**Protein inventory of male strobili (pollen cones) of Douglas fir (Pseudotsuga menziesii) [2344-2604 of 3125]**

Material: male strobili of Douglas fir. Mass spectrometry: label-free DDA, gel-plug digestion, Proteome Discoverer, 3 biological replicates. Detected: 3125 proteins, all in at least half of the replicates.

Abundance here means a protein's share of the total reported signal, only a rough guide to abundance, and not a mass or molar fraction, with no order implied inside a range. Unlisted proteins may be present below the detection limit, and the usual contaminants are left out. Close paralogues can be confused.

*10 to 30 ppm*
KRHB5_HUMAN; PSME_00000034-RA (Plasma membrane); PSME_00000094-RA (DNA replication licensing factor MCM2); PSME_00000128-RA (protein RRP45A); PSME_00000378-RA (calponin homology domain-containing protein DDB_G0272472); PSME_00000476-RA (ATP-dependent chaperone ClpB); PSME_00000627-RA (lysosomal alpha-mannosidase-like isoform 1); PSME_00000628-RA (Fatty acid hydroxylase superfamily isoform 2); PSME_00000641-RA (Uncharacterized protein L484_007981); PSME_00000790-RA (cullin-4); PSME_00000982-RA (UPF0587 protein C1orf123); PSME_00001217-RA (putative formamidase C869.04 isoform X4); PSME_00001669-RA (cysteine-type peptidase, putative); PSME_00001722-RA (probable rhamnogalacturonate lyase B); PSME_00002052-RA (Polymerase/histidinol phosphatase-like).
PSME_00002064-RA (small nuclear ribonucleoprotein Sm D1-like); PSME_00002437-RA (protein decapping 5 isoform X1); PSME_00002578-RA (protein transport protein Sec24-like At3g07100); PSME_00002654-RA (probable inositol oxygenase); PSME_00002806-RA (protein MSP1-like); PSME_00003670-RA (galactose oxidase); PSME_00003745-RA (L-gulonolactone oxidase); PSME_00003885-RA (probable dolichyl-diphosphooligosaccharide--protein glycosyltransferase subunit 3B); PSME_00003891-RA (zinc finger CCCH domain-containing protein 8-like isoform X1); PSME_00003919-RA (GDP-mannose 3,5-epimerase 2); PSME_00003968-RA (expansin-B16); PSME_00004027-RA (30S ribosomal protein S1, chloroplastic-like isoform X3); PSME_00004229-RA (ferredoxin-dependent glutamate synthase 1, chloroplastic/mitochondrial-like); PSME_00004325-RA (transmembrane 9 superfamily member 1); PSME_00004438-RA (aminopeptidase M1).
PSME_00004443-RA (UDP-N-acetylglucosamine diphosphorylase 1); PSME_00004553-RA (polyadenylate-binding protein-interacting protein 12-like); PSME_00004714-RA (glutamate decarboxylase 1-like); PSME_00005109-RA (probable linoleate 9S-lipoxygenase 5); PSME_00005166-RA (laccase-12); PSME_00005252-RA (subtilisin-like protease); PSME_00005486-RA (E3 UFM1-protein ligase 1 homolog isoform X2); PSME_00005604-RA (asparagine synthetase); PSME_00005856-RA (60S ribosomal protein L8); PSME_00006219-RA (4-coumarate--CoA ligase-like 7); PSME_00006322-RA (imidazole glycerol phosphate synthase hisHF, chloroplastic isoform X1); PSME_00006399-RA (5'-adenylylsulfate reductase 3, chloroplastic); PSME_00006819-RA (purple acid phosphatase 23); PSME_00006951-RA (translational activator GCN1); PSME_00006965-RA (Actin-like ATPase superfamily protein isoform 1).
PSME_00007110-RA (probable LRR receptor-like serine/threonine-protein kinase At1g56140); PSME_00007228-RA (pumilio homolog 2-like); PSME_00007239-RA (ubiquitin-conjugating enzyme 25, E2-like protein); PSME_00007303-RA (2-methylene-furan-3-one reductase-like); PSME_00007605-RA; PSME_00007671-RA (catalase isozyme 1-like); PSME_00007758-RA (subtilisin-like protease SBT5.3); PSME_00007869-RA (isocitrate lyase); PSME_00008044-RA (ubiquitin carboxyl-terminal hydrolase 12 isoform X2); PSME_00008299-RA (aldehyde dehydrogenase family 2 member C4); PSME_00008417-RA (histidine--tRNA ligase); PSME_00009134-RA (Ku80 family protein); PSME_00009835-RA (photosystem II 47 kDa protein (chloroplast)); PSME_00009858-RA (amidophosphoribosyltransferase, chloroplastic-like); PSME_00010082-RA (tropinone reductase homolog At1g07440-like isoform X2).
PSME_00010397-RA (peptidyl-prolyl cis-trans isomerase FKBP20-1); PSME_00010464-RA (serine/arginine-rich-splicing factor SR34-like); PSME_00010581-RA (nardilysin); PSME_00010900-RA (beta-galactosidase 9); PSME_00011146-RA (alpha-L-fucosidase 2); PSME_00011170-RA (GDSL esterase/lipase At4g16230); PSME_00011378-RA (subtilisin-like protease isoform X1); PSME_00011482-RA (alpha-amylase-like); PSME_00012287-RA (HMG1/2-like protein); PSME_00012560-RA (ethanolamine-phosphate cytidylyltransferase); PSME_00013335-RA (signal peptide peptidase 1-like); PSME_00013351-RA (chaperonin 60 subunit beta 2, chloroplastic isoform X2); PSME_00013780-RA (pto-interacting protein 1); PSME_00013809-RA (4-coumarate--CoA ligase-like 5); PSME_00013834-RA (probable glutamate dehydrogenase 3).
PSME_00014224-RA (probable carboxylesterase 15); PSME_00014297-RA (topless-related protein 1 isoform X1); PSME_00014376-RA (UDP-glycosyltransferase 86A2); PSME_00014408-RA (serine/threonine-protein phosphatase BSL1 homolog isoform X2); PSME_00014507-RA (ATP-dependent zinc metalloprotease FTSH 2, chloroplastic); PSME_00014570-RA (protein HOTHEAD-like isoform X2); PSME_00014613-RA (DNA replication licensing factor MCM6); PSME_00014859-RA (gamma-glutamyltranspeptidase 3 isoform X2); PSME_00015000-RA (villin-3); PSME_00015027-RA (phosphoglucan phosphatase DSP4, amyloplastic); PSME_00015051-RA (uncharacterized membrane protein At1g16860-like); PSME_00015088-RA (poly(rC)-binding protein 1 isoform X1); PSME_00015374-RA (DNA mismatch repair protein MSH7 isoform X1); PSME_00015395-RA (Coatomer subunit beta-1); PSME_00015524-RA (RNA-binding family protein).
PSME_00015525-RA (probable tRNA (guanine(26)-N(2))-dimethyltransferase 2); PSME_00015869-RA (thioredoxin-like protein); PSME_00015939-RA (ATP-dependent zinc metalloprotease FTSH 10, mitochondrial-like); PSME_00016421-RA (L-ascorbate oxidase); PSME_00016862-RA (histone acetyltransferase HAC1); PSME_00017058-RA (Uncharacterized protein isoform 2); PSME_00017062-RA; PSME_00017116-RA (lipase-like PAD4); PSME_00017170-RA (probable aldo-keto reductase 1-like); PSME_00017190-RA (probable alpha-galactosidase); PSME_00017326-RA (ATP-sulfurylase 3, chloroplastic); PSME_00017555-RA (SNF1-related protein kinase regulatory subunit gamma-1-like); PSME_00018188-RA (pyruvate dehydrogenase (acetyl-transferring) kinase, mitochondrial); PSME_00018336-RA (alpha-galactosidase); PSME_00018509-RA (U3 small nucleolar RNA-associated protein 15 homolog).
PSME_00018611-RA (splicing factor U2AF-associated protein 2 isoform X1); PSME_00018788-RA (protochlorophyllide reductase); PSME_00019347-RA (nucleolar phosphoprotein, putative); PSME_00019531-RA (LOW QUALITY PROTEIN: probable alkaline/neutral invertase D); PSME_00019617-RA (adipocyte plasma membrane-associated protein-like); PSME_00019628-RA (26S proteasome non-ATPase regulatory subunit 5); PSME_00019641-RA (guanine nucleotide-binding protein subunit beta-2); PSME_00019732-RA (UF642 l-GalL-responsive protein 1); PSME_00019896-RA (tRNA (guanine-N(7)-)-methyltransferase); PSME_00019923-RA (peroxidase 31); PSME_00019924-RA (DAO-domain-containing protein); PSME_00019978-RA (glutathione S-transferase U17-like); PSME_00020165-RA (SCY1-like protein 2); PSME_00020574-RA (fasciclin-like arabinogalactan protein 4); PSME_00020622-RA (glutathione S-transferase omega-like 2 isoform X2).
PSME_00020687-RA (Periplasmic beta-glucosidase); PSME_00020689-RA (lysosomal beta glucosidase); PSME_00020693-RA (cell division cycle protein 48 homolog); PSME_00020696-RA (methionyl-tRNA synthetase); PSME_00020790-RA (ATP-dependent Clp protease proteolytic subunit-related protein 3, chloroplastic); PSME_00020842-RA (probable phosphoribosylformylglycinamidine synthase, chloroplastic/mitochondrial); PSME_00020940-RA (small heat shock protein, chloroplastic); PSME_00021218-RA (glucan endo-1,3-beta-glucosidase 12); PSME_00021906-RA (D-2-hydroxyglutarate dehydrogenase, mitochondrial isoform X2); PSME_00022113-RA (diaminopimelate decarboxylase 1, chloroplastic); PSME_00022248-RA (carotenoid 9,10(9',10')-cleavage dioxygenase); PSME_00022454-RA; PSME_00022498-RA (methionine S-methyltransferase); PSME_00022499-RA (methionine S-methyltransferase); PSME_00022590-RA (probable glutathione S-transferase parC).
PSME_00022836-RA (neutral ceramidase-like isoform X3); PSME_00023459-RA (serine carboxypeptidase-like); PSME_00023615-RA (gamma tubulin); PSME_00023645-RA (SUMO-activating enzyme subunit 2); PSME_00024192-RA (nucleolin 1); PSME_00024193-RA (coatomer subunit alpha-1); PSME_00024735-RA (UDP-arabinopyranose mutase 1); PSME_00024750-RA (quinolinate synthase, chloroplastic); PSME_00024820-RA (pre-mRNA-splicing factor 38B); PSME_00024955-RA (BURP domain protein precursor); PSME_00025182-RA (Mitochondrial glycoprotein family protein, putative isoform 1); PSME_00025259-RA (tRNA 2'-phosphotransferase 1); PSME_00025480-RA (callose synthase 3); PSME_00025512-RA (cell division control protein 48 homolog D); PSME_00026147-RA (4-coumarate--CoA ligase-like 7).
PSME_00026250-RA (Lipid transfer protein); PSME_00026888-RA (bifunctional monothiol glutaredoxin-S16, chloroplastic); PSME_00027753-RA (dihydroorotase, mitochondrial-like isoform X1); PSME_00028017-RA (2-alkenal reductase (NADP(+)-dependent)-like); PSME_00028051-RA (outer envelope pore protein 16-2, chloroplastic-like isoform X2); PSME_00028178-RA (retinol dehydrogenase 12-like); PSME_00028525-RA (bifunctional protein FolD 4, chloroplastic isoform X1); PSME_00028556-RA (putative formamidase C869.04 isoform X3); PSME_00028583-RA (60S ribosomal protein L38); PSME_00028690-RA (probable serine/threonine-protein kinase At4g35230); PSME_00028854-RA (not_annotated); PSME_00029052-RA (hydroxymethylglutaryl-CoA lyase, mitochondrial-like isoform X1); PSME_00029562-RA (ATP synthase CF0 B chain (chloroplast)); PSME_00030196-RA (methyl-CpG-binding domain-containing protein 5 isoform X3); PSME_00030435-RA (allantoate deiminase).
PSME_00030532-RA (long chain acyl-CoA synthetase 1 isoform X1); PSME_00030564-RA (probable cytosolic oligopeptidase A); PSME_00030653-RA (not_annotated); PSME_00030911-RA (Nuclear transport factor 2 (NTF2) family protein); PSME_00031000-RA (chalcone synthase 1); PSME_00031251-RA (hypersensitive-induced response protein 1); PSME_00031473-RA (clathrin interactor EPSIN 2 isoform X3); PSME_00031767-RA (Zinc finger and BTB domain-containing protein 11 isoform 2, partial); PSME_00031912-RA (bifunctional L-3-cyanoalanine synthase/cysteine synthase 2, mitochondrial isoform X1); PSME_00031972-RA (surfeit locus protein 1); PSME_00032339-RA (LOW QUALITY PROTEIN: lysine-specific histone demethylase 1 homolog 3); PSME_00032528-RA (60S ribosomal protein L36-2-like); PSME_00032965-RA (protease Do-like 7 isoform X2); PSME_00033063-RA (tetrahydrocannabinolic acid synthase-like); PSME_00033129-RA (phosphoinositide phospholipase C 2).
PSME_00033304-RA (60S ribosomal protein L35-like); PSME_00033350-RA (Proteasome inhibitor-related); PSME_00033470-RA (probable WRKY transcription factor 71); PSME_00033948-RA (alpha,alpha-trehalose-phosphate synthase); PSME_00034246-RA (phosphoglucan phosphatase LSF1, chloroplastic); PSME_00034384-RA (Isocitrate/isopropylmalate dehydrogenase family protein isoform 1); PSME_00034626-RA (probable methyltransferase PMT17 isoform X1); PSME_00034627-RA (probable methyltransferase PMT18 isoform X2); PSME_00034789-RA; PSME_00035113-RA (ELAV-like protein 1 isoform X2); PSME_00035279-RA (bifunctional L-3-cyanoalanine synthase/cysteine synthase 2, mitochondrial isoform X1); PSME_00035325-RA (subtilisin-like protease); PSME_00035674-RA (protein HHL1, chloroplastic-like isoform X2); PSME_00035833-RA (probable carboxylesterase 2); PSME_00036143-RA (eukaryotic translation initiation factor 2 subunit 3-like).
PSME_00036543-RA (leucine-rich repeat receptor-like protein kinase TDR isoform X1); PSME_00036723-RA (peroxidase 57-like); PSME_00036883-RA (photosystem I P700 apoprotein A1 (chloroplast)); PSME_00036911-RA (protein EXORDIUM-like 2); PSME_00037794-RA (germin-like protein subfamily 1 member 13-like); PSME_00038438-RA (zeatin O-glucosyltransferase-like); PSME_00038464-RA (ER membrane protein complex subunit 8/9 homolog); PSME_00039022-RA (1-aminocyclopropane-1-carboxylate oxidase 3); PSME_00039258-RA (expansin-like protein precursor); PSME_00039587-RA (ALG-2 interacting protein X); PSME_00039780-RA (1-aminocyclopropane-1-carboxylate oxidase 5-like); PSME_00039816-RA (DNA-binding protein DDB_G0278111-like isoform X2); PSME_00040089-RA (neutral alpha-glucosidase C-like); PSME_00040688-RA (serine/arginine-rich splicing factor RSZ22A-like isoform X1); PSME_00040755-RA (glyceraldehyde-3-phosphate dehydrogenase B, chloroplastic-like).
PSME_00041186-RA (protein HOTHEAD-like isoform X1); PSME_00041607-RA (Uncharacterized protein TCM_039969); PSME_00041964-RA (probable tocopherol O-methyltransferase, chloroplastic); PSME_00042061-RA (NAD-dependent malic enzyme 62 kDa isoform, mitochondrial); PSME_00042139-RA (Uncharacterized protein isoform 1); PSME_00042165-RA; PSME_00042207-RA (uncharacterized acetyltransferase At3g50280); PSME_00042215-RA (40S ribosomal protein S6-like isoform X2); PSME_00043045-RA (12-oxophytodienoate reductase 2-like isoform X1); PSME_00043255-RA (probable polyamine oxidase 5); PSME_00043538-RA (Vacuolar protein sorting-associated protein 62); PSME_00043791-RA (Tubulin beta-1 chain); PSME_00043997-RA (ADP,ATP carrier protein 2, chloroplastic); PSME_00044349-RA (palmitoyl-acyl carrier protein thioesterase, chloroplastic); PSME_00044352-RA (dehydrin Rab18-like).
PSME_00044461-RA (not_annotated); PSME_00044558-RA (chromo domain-containing protein LHP1); PSME_00044559-RA (Quinone reductase family protein); PSME_00044726-RA (GDSL esterase/lipase At5g22810); PSME_00044802-RA (not_annotated); PSME_00045097-RA (glucan endo-1,3-beta-glucosidase 3 isoform X2); PSME_00045632-RA (Multimeric translocon complex in the outer envelope membrane 132); PSME_00046906-RA (protein STRICTOSIDINE SYNTHASE-LIKE 5-like); PSME_00047495-RA (Delta(3,5)-Delta(2,4)-dienoyl-CoA isomerase); PSME_00047615-RA (phosphopantothenate--cysteine ligase 2); PSME_00047690-RA (ubiquitin-conjugating enzyme E2 variant 1C isoform X2); PSME_00047875-RA (putative phosphatidylglycerol/phosphatidylinositol transfer protein DDB_G0282179); PSME_00048091-RA (hydroquinone glucosyltransferase-like); PSME_00048358-RA (N-carbamoylputrescine amidase); PSME_00048393-RA (tRNA pseudouridine synthase A, mitochondrial-like).
PSME_00048684-RA (Phosphatase yidA, putative); PSME_00048747-RA (putative methyltransferase DDB_G0268948); PSME_00049110-RA (4-coumarate--CoA ligase-like 10); PSME_00049267-RA (allene oxide synthase, chloroplastic-like); PSME_00050167-RA (cytochrome B5 isoform D); PSME_00051424-RA (Non-specific phospholipase C2); PSME_00051441-RA (protein NUCLEAR FUSION DEFECTIVE 4-like isoform X1); PSME_00051512-RA (coatomer subunit alpha-1); PSME_00051893-RA (L-lactate dehydrogenase A-like); PSME_00052240-RA (zeatin O-glucosyltransferase-like); PSME_00052480-RA (scopoletin glucosyltransferase); PSME_00052586-RA (probable aldo-keto reductase 1); PSME_00053276-RA (heterogeneous nuclear ribonucleoprotein 1-like); PSME_00053936-RA (not_annotated); PSME_00054033-RA (protein YLS9-like).
PSME_00054207-RA (Late embryogenesis abundant protein-related / LEA protein-related, putative); PSME_00054975-RA (arogenate dehydratase 3, chloroplastic); PSME_00055141-RA (heat shock 22 kDa protein, mitochondrial isoform X1); PSME_00055631-RA (putative germin-like protein 2-1); PSME_00055648-RA (small heat shock protein, chloroplastic-like); PSME_00056205-RA (receptor-like protein kinase FERONIA).